**Neurofascin-directed cell-surface proximity labeling in rat hippocampal neurons at 14 days in vitro**

Live embryonic rat hippocampal neurons in culture were labeled with an antibody against the extracellular domain of neurofascin, followed by an HRP secondary antibody that converts biotin-phenol into a membrane-impermeant radical tagging nearby surface proteins. Tagged proteins were purified on streptavidin and compared with samples processed without the neurofascin antibody. At two weeks in vitro the axon initial segment, where the 186 kDa neurofascin isoform is concentrated, is established. Spectra were matched to mouse sequences, so rat proteins carry mouse names.

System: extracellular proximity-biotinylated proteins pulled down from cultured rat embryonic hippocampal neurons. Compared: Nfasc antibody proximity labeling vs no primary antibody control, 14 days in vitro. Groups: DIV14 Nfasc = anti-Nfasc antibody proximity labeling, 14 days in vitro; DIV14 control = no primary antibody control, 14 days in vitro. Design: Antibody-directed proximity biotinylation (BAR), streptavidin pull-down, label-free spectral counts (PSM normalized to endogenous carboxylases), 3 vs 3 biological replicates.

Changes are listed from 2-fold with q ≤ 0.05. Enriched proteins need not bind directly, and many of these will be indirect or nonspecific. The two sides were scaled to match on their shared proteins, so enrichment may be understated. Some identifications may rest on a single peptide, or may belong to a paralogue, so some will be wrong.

Of 2115 proteins compared, 210 were enriched.

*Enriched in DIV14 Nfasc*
Tenm4 [Q3UHK6] | 88×, 3/3 agree, q=1e-06
Plxna4 [Q80UG2] | 72×, 3/3 agree, q=1e-06
Nfasc [Q810U3] | 66×, 3/3 agree, q=1e-06
Tenm2 [Q9WTS5] | 66×, 3/3 agree, q=1e-06
Ptprs [B0V2N1] | 64×, 3/3 agree, q=1e-06
Nrxn1 [Q9CS84] | 64×, 3/3 agree, q=1e-06
Plxna1 [P70206] | 51×, 3/3 agree, q=2e-06
Plxnb2 [B2RXS4] | 50×, 3/3 agree, q=2e-06
Ctnna2 [Q61301] | 50×, 3/3 agree, q=3e-06
L1cam [P11627] | 49×, 3/3 agree, q=2e-06
Ptprd [Q64487] | 47×, 3/3 agree, q=2e-06
Ptprz1 [B9EKR1] | 46×, 3/3 agree, q=3e-06
Neo1 [P97798] | 43×, 3/3 agree, q=4e-06
Nrp1 [P97333] | 42×, 3/3 agree, q=2e-06
Nrcam [Q810U4] | 42×, 3/3 agree, q=2e-06
Plxna2 [P70207] | 41×, 3/3 agree, q=2e-06
Nrxn3 [Q6P9K9] | 41×, 3/3 agree, q=2e-06
Csmd1 [Q923L3] | 40×, 3/3 agree, q=3e-06
Celsr3 [Q91ZI0] | 40×, 3/3 agree, q=2e-06
Tenm1 [Q9WTS4] | 39×, 3/3 agree, q=5e-06
Igsf3 [Q6ZQA6] | 36×, 3/3 agree, q=3e-06
Cdh2 [P15116] | 36×, 3/3 agree, q=3e-06
Robo1 [O89026] | 36×, 3/3 agree, q=3e-06
Dcc [P70211] | 36×, 3/3 agree, q=3e-06
Adgrl1 [Q80TR1] | 35×, 3/3 agree, q=3e-06
Egfr [Q01279] | 34×, 3/3 agree, q=3e-06
Adgrl3 [Q80TS3] | 33×, 3/3 agree, q=3e-06
Grm5 [Q3UVX5] | 33×, 3/3 agree, q=3e-06
Celsr2 [Q9R0M0] | 31×, 3/3 agree, q=4e-06
Tenm3 [Q9WTS6] | 31×, 3/3 agree, q=3e-06
Astn1 [Q61137] | 31×, 3/3 agree, q=4e-06
Lrrc4b [P0C192] | 30×, 3/3 agree, q=4e-06
Igsf8 [Q8R366] | 29×, 3/3 agree, q=4e-06
Ephb2 [P54763] | 28×, 3/3 agree, q=5e-06
Cxadr [P97792] | 28×, 3/3 agree, q=9e-06
Ncam1 [P13595] | 27×, 3/3 agree, q=4e-05
Nlgn3 [Q8BYM5] | 27×, 3/3 agree, q=5e-06
Itgav [P43406] | 27×, 3/3 agree, q=3e-06
Lrp1 [Q91ZX7] | 26×, 3/3 agree, q=0.0002
Cntn1 [P12960] | 25×, 3/3 agree, q=2e-06
Ptprf [A2A8L5] | 25×, 3/3 agree, q=9e-06
Sdk2 [Q6V4S5] | 25×, 3/3 agree, q=7e-06
Slc4a4 [O88343] | 24×, 3/3 agree, q=3e-05
Jup [Q02257] | 24×, 3/3 agree, q=3e-06
Ncam2 [O35136] | 23×, 3/3 agree, q=9e-06
Cacna2d1 [O08532] | 23×, 3/3 agree, q=1e-05
Csmd3 [Q80T79] | 23×, 3/3 agree, q=2e-05
Islr2 [Q5RKR3] | 21×, 3/3 agree, q=1e-05
Nrp2 [O35375] | 21×, 3/3 agree, q=2e-05
Plxnd1 [Q3UH93] | 21×, 3/3 agree, q=1e-05
Lingo1 [Q9D1T0] | 21×, 3/3 agree, q=2e-05
Cntnap4 [Q99P47] | 21×, 3/3 agree, q=1e-05
Ephb1 [Q8CBF3] | 20×, 3/3 agree, q=2e-05
Negr1 [Q80Z24] | 20×, 3/3 agree, q=1e-05
Rgma [Q6PCX7] | 20×, 3/3 agree, q=2e-05
Fat3 [Q8BNA6] | 20×, 3/3 agree, q=1e-05
Chl1 [P70232] | 19×, 3/3 agree, q=2e-05
Gria2 [P23819] | 19×, 3/3 agree, q=2e-05
Kiaa1549 [Q68FD9] | 19×, 3/3 agree, q=2e-05
Tnr [Q8BYI9] | 19×, 3/3 agree, q=0.0001
Cdh11 [P55288] | 18×, 3/3 agree, q=4e-05
Cdh13 [Q9WTR5] | 17×, 3/3 agree, q=4e-05
Cspg4 [Q8VHY0] | 16×, 3/3 agree, q=4e-05
Mfge8 [P21956] | 16×, 3/3 agree, q=3e-05
Crtac1 [Q8R555] | 15×, 3/3 agree, q=5e-05
Cadm3 [Q99N28] | 15×, 3/3 agree, q=5e-05
Efnb3 [O35393] | 15×, 3/3 agree, q=6e-05
Igsf21 [Q7TNR6] | 15×, 3/3 agree, q=7e-05
Gpc4 [P51655] | 14×, 3/3 agree, q=3e-05
Ptpra [P18052] | 14×, 3/3 agree, q=9e-05
Celsr1 [O35161] | 14×, 3/3 agree, q=0.0007
Cntnap2 [Q9CPW0] | 14×, 3/3 agree, q=0.0002
Itgb1 [P09055] | 14×, 3/3 agree, q=3e-05
Plxnb1 [Q8CJH3] | 14×, 3/3 agree, q=0.0007
Ctnnb1 [Q02248] | 13×, 3/3 agree, q=0.0002
Cdh6 [P97326] | 13×, 3/3 agree, q=0.0002
Plxna3 [P70208] | 13×, 3/3 agree, q=0.0001
Plxnc1 [Q9QZC2] | 13×, 3/3 agree, q=0.0002
Tfrc [Q62351] | 13×, 3/3 agree, q=0.0001
Vcan [Q62059] | 13×, 3/3 agree, q=0.0001
Nptxr [Q99J85] | 13×, 3/3 agree, q=0.0002
Cadm1 [Q8R5M8] | 13×, 3/3 agree, q=0.0002
Ptgfrn [Q9WV91] | 13×, 3/3 agree, q=0.0002
Ptpro [E9Q612] | 12×, 3/3 agree, q=0.0001
Dag1 [Q62165] | 12×, 3/3 agree, q=0.0002
Mdga2 [P60755] | 12×, 3/3 agree, q=0.0002
Kctd12 [Q6WVG3] | 12×, 3/3 agree, q=0.0002
Adgrb2 [Q8CGM1] | 12×, 3/3 agree, q=0.0002
Agrn [A2ASQ1] | 12×, 3/3 agree, q=0.0004
Epha4 [Q03137] | 12×, 3/3 agree, q=0.0004
Edil3 [O35474] | 12×, 3/3 agree, q=0.0002
Adgrl2 [Q8JZZ7] | 11×, 3/3 agree, q=0.0004
Itgb5 [O70309] | 11×, 3/3 agree, q=0.0004
Atp1a2 [Q6PIE5] | 11×, 3/3 agree, q=7e-05
Cdh4 [P39038] | 11×, 3/3 agree, q=0.0004
Ptprk [P35822] | 11×, 3/3 agree, q=0.0004
Ptk7 [Q8BKG3] | 11×, 3/3 agree, q=0.002
Atp1a3 [Q6PIC6] | 10×, 3/3 agree, q=0.0002
Ctnna1 [P26231] | 10×, 3/3 agree, q=0.0003
Slit2 [Q9R1B9] | 10×, 3/3 agree, q=0.0003
Atp1a1 [Q8VDN2] | 10×, 3/3 agree, q=2e-05
Cntfr [O88507] | 10×, 3/3 agree, q=0.0005
Nlgn2 [Q69ZK9] | 9.8×, 3/3 agree, q=0.0002
Gabbr2 [Q80T41] | 9.8×, 3/3 agree, q=0.0002
Thsd7a [Q69ZU6] | 9.8×, 3/3 agree, q=0.0005
Gria1 [P23818] | 9.7×, 3/3 agree, q=0.0006
Olfm1 [O88998] | 9.7×, 3/3 agree, q=0.0007
Lrrc8a [Q80WG5] | 9.6×, 3/3 agree, q=0.0006
Lamc1 [P02468] | 9.6×, 3/3 agree, q=2e-05
Cdh8 [P97291] | 9.4×, 3/3 agree, q=0.0008
Nid1 [P10493] | 9.4×, 3/3 agree, q=0.007
Epha5 [Q60629] | 9.1×, 3/3 agree, q=0.0009
Ntm [Q99PJ0] | 9×, 3/3 agree, q=0.0009
Cdh10 [P70408] | 9×, 3/3 agree, q=0.0005
Prnp [P04925] | 9×, 3/3 agree, q=0.001
Itga6 [Q61739] | 8.7×, 3/3 agree, q=0.001
Gabbr1 [Q9WV18] | 8.7×, 3/3 agree, q=0.001
Grm3 [Q9QYS2] | 8.7×, 3/3 agree, q=0.001
Hspg2 [Q05793] | 8.7×, 3/3 agree, q=0.0001
Ddr1 [Q03146] | 8.6×, 3/3 agree, q=0.005
Notch1 [Q01705] | 8.6×, 3/3 agree, q=0.005
Lrrc4c [Q8C031] | 8.4×, 3/3 agree, q=0.001
Cp [Q61147] | 8.4×, 3/3 agree, q=0.0007
Efnb1 [P52795] | 8.3×, 3/3 agree, q=0.002
Elfn2 [Q68FM6] | 8.2×, 3/3 agree, q=0.002
Slit3 [Q9WVB4] | 8.1×, 3/3 agree, q=0.03
Lsamp [Q8BLK3] | 8.1×, 3/3 agree, q=0.002
Rtn4rl2 [Q7M6Z0] | 8.1×, 3/3 agree, q=0.002
Gabrb3 [P63080] | 8×, 3/3 agree, q=0.001
Nckap1 [P28660] | 7.8×, 3/3 agree, q=0.0002
Atp1a4 [Q9WV27] | 7.8×, 3/3 agree, q=0.0004
Adgrb1 [Q3UHD1] | 7.8×, 3/3 agree, q=0.002
Brinp1 [Q920P3] | 7.8×, 3/3 agree, q=0.002
Slc39a10 [Q6P5F6] | 7.8×, 3/3 agree, q=0.002
Grik3 [B1AS29] | 7.8×, 3/3 agree, q=0.002
Robo2 [Q7TPD3] | 7.8×, 3/3 agree, q=0.002
Gpc1 [Q9QZF2] | 7.8×, 3/3 agree, q=0.002
Erbb4 [Q61527] | 7.4×, 3/3 agree, q=0.003
Ntng2 [Q8R4F1] | 7.4×, 3/3 agree, q=0.003
Slc1a3 [P56564] | 7.2×, 3/3 agree, q=0.0002
Ly6h [Q9WUC3] | 7.1×, 3/3 agree, q=0.004
Fam171a2 [A2A699] | 7.1×, 3/3 agree, q=0.004
Nptx1 [Q62443] | 7.1×, 3/3 agree, q=0.002
Notch2 [O35516] | 7.1×, 3/3 agree, q=0.003
Lama1 [P19137] | 7.1×, 3/3 agree, q=3e-05
Lgi1 [Q9JIA1] | 7×, 3/3 agree, q=0.004
Bcan [Q61361] | 7×, 3/3 agree, q=0.004
Slit1 [Q80TR4] | 6.8×, 3/3 agree, q=0.005
Epha7 [Q61772] | 6.7×, 3/3 agree, q=0.004
Nlgn1 [Q99K10] | 6.6×, 3/3 agree, q=0.005
Flrt2 [Q8BLU0] | 6.6×, 3/3 agree, q=0.003
Dcbld2 [Q91ZV3] | 6.6×, 3/3 agree, q=0.005
Col18a1 [P39061] | 6.6×, 3/3 agree, q=0.004
App [P12023] | 6.5×, 3/3 agree, q=0.008
Igdcc4 [Q9EQS9] | 6.5×, 3/3 agree, q=0.005
Grm7 [Q68ED2] | 6.4×, 3/3 agree, q=0.006
Atp1b1 [P14094] | 6.3×, 3/3 agree, q=0.004
Atp1b2 [P14231] | 6.2×, 3/3 agree, q=0.007
Pdcd6ip [Q9WU78] | 6.1×, 3/3 agree, q=0.008
Cyfip2 [Q5SQX6] | 6×, 3/3 agree, q=0.002
Podxl2 [Q8CAE9] | 5.9×, 3/3 agree, q=0.006
Cyfip1 [Q7TMB8] | 5.8×, 3/3 agree, q=0.004
Gabrg2 [P22723] | 5.7×, 3/3 agree, q=0.002
Flrt3 [Q8BGT1] | 5.6×, 3/3 agree, q=0.01
Slitrk5 [Q810B7] | 5.5×, 3/3 agree, q=0.01
Alcam [Q61490] | 5.5×, 3/3 agree, q=0.002
Pcdh19 [Q80TF3] | 5.5×, 3/3 agree, q=0.003
Lamb1 [P02469] | 5.4×, 3/3 agree, q=0.0005
Gpc6 [Q9R087] | 5.3×, 3/3 agree, q=0.007
Kirrel3 [Q8BR86] | 5.3×, 3/3 agree, q=0.01
Nectin1 [Q9JKF6] | 5.3×, 3/3 agree, q=0.01
Adam23 [Q9R1V7] | 5.3×, 3/3 agree, q=0.02
Gpc2 [Q8BKV1] | 5.3×, 3/3 agree, q=0.005
Cnr1 [P47746] | 5.3×, 3/3 agree, q=0.02
Ephb3 [P54754] | 5.3×, 3/3 agree, q=0.007
Slitrk4 [Q810B8] | 5.3×, 3/3 agree, q=0.02
Notch3 [Q61982] | 5.3×, 3/3 agree, q=0.02
Grm2 [Q14BI2] | 5.3×, 3/3 agree, q=0.02
Epha3 [P29319] | 5.3×, 3/3 agree, q=0.02
Adam22 [Q9R1V6] | 5.3×, 3/3 agree, q=0.02
Aplp2 [Q06335] | 5.1×, 3/3 agree, q=0.03
Igf1r [Q60751] | 5×, 3/3 agree, q=0.04
Sdk1 [Q3UH53] | 5×, 3/3 agree, q=0.02
Gabrb2 [P63137] | 5×, 3/3 agree, q=0.02
Slc6a11 [P31650] | 5×, 3/3 agree, q=0.03
Grin2b [Q01097] | 4.7×, 3/3 agree, q=0.03
Dchs1 [E9PVD3] | 4.6×, 3/3 agree, q=0.0006
Spock1 [Q62288] | 4.5×, 3/3 agree, q=0.04
Sulf2 [Q8CFG0] | 4.4×, 3/3 agree, q=0.03
Grik2 [P39087] | 4.4×, 3/3 agree, q=0.02
Ntrk3 [Q6VNS1] | 4.4×, 3/3 agree, q=0.03
Clmp [Q8R373] | 4.4×, 3/3 agree, q=0.04
Lama5 [Q61001] | 4.4×, 3/3 agree, q=0.01
Lrrc4 [Q99PH1] | 4.4×, 3/3 agree, q=0.04
Icam5 [Q60625] | 4.4×, 3/3 agree, q=0.01
Fat4 [Q2PZL6] | 4.3×, 3/3 agree, q=0.0002
Ptprj [Q64455] | 4.3×, 3/3 agree, q=0.05
Sfrp1 [Q8C4U3] | 4.3×, 3/3 agree, q=0.04
Met [P16056] | 4.3×, 3/3 agree, q=0.05
C1ql3 [Q9ESN4] | 4.1×, 3/3 agree, q=0.05
Ntrk2 [P15209] | 4×, 3/3 agree, q=0.02
Lrrc8d [Q8BGR2] | 4×, 3/3 agree, q=0.02
Gabrb1 [P50571] | 4×, 3/3 agree, q=0.05
Gpm6a [P35802] | 4×, 3/3 agree, q=0.03
Ptprg [Q05909] | 4×, 3/3 agree, q=0.02
Ctnnd2 [O35927] | 4×, 3/3 agree, q=0.03
Pcdh8 [Q7TSK3] | 3.5×, 3/3 agree, q=0.001
Ahcy [P50247] | 3.1×, 3/3 agree, q=0.008
Gnai1 [B2RSH2] | 3.1×, 3/3 agree, q=0.03
Gnao1 [P18872] | 2.3×, 3/3 agree, q=0.04

Neurofascin ranks near the top together with Nrcam and L1cam, other ankyrin-binding adhesion molecules of the axon initial segment. The remaining rows are dominated by synaptic and guidance receptors such as teneurins, neurexins, latrophilins (Adgrl1, Adgrl3), receptor tyrosine phosphatases and plexins. Because the labeling radius spans several hundred nanometres, and neurofascin is also present at lower levels along distal axons and the soma, enrichment does not by itself place a protein at the axon initial segment.